# LOC123061720 (60S ribosomal protein L18a), Triticum aestivum

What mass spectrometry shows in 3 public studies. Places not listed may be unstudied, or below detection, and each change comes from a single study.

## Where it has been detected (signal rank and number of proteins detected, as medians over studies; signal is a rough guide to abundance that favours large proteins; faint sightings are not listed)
• leaf	rank 420 of 4100 (1 study)
• sub-aleurone	rank 270 of 710 (1 study)
• starchy endosperm	rank 480 of 830 (1 study)
• endosperm transfer cells	rank 520 of 900 (1 study)
• root	rank 1800 of 6100 (1 study)